== Protein PRRC1 (PRRC1) in Gallus gallus ==

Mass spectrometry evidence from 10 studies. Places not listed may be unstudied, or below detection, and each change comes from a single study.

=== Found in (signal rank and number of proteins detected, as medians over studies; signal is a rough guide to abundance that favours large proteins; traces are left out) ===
• chondrogenic micromass culture — no. 960 of 5900 (1 study)
• bursa of Fabricius (Gallus gallus with Reticuloendotheliosis virus) — no. 1200 of 5600 (1 study)
• embryonic fibroblasts — no. 750 of 2300 (1 study)
• liver — no. 1600 of 5300 (1 study)
• brain — no. 2100 of 6300 (1 study)
• DF-1 cells — no. 1700 of 2800 (1 study)
• midbrain — no. 2700 of 5800 (1 study)
• DF-1 cells (Gallus gallus with Infectious bursal disease virus) — no. 2000 of 2900 (1 study)
• DT40 cells — no. 2700 of 5100 (2 studies, 2500 to 2900)

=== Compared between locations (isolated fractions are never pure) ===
• Gallus gallus embryo cells; migrasomes (collagen) vs cell body: 1.6x lower (n=3)
• Gallus gallus embryo cells; migrasomes (trypsin) vs cell body: 1.9x lower (n=2)